Equus caballus CD109 molecule (CD109)

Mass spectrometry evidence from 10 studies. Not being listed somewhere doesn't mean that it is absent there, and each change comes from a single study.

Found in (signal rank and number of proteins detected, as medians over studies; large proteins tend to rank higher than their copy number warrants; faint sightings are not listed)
uterine fluid | rank 43 of 360 (1 study)
seminal plasma | rank 56 of 550 (1 study)
superficial digital flexor tendon | rank 480 of 4600 (1 study)
common digital extensor tendon | rank 490 of 3800 (1 study)
deep digital flexor tendon | rank 500 of 3900 (1 study)
articular cartilage | rank 750 of 3000 (1 study)
endometrium | rank 700 of 2000 (1 study)
synovial fluid | rank 450 of 670 (1 study)
right atrium | rank 1600 of 3900 (2 studies, 1400 to 1800)
left atrium | rank 1600 of 3100 (3 studies, 1300 to 2200)
right ventricle | rank 2200 of 4600 (1 study)
left ventricle | rank 2600 of 4500 (1 study)

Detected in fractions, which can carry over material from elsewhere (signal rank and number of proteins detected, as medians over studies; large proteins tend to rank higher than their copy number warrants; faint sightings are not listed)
blood plasma, depleted of abundant proteins | rank 130 of 930 (1 study)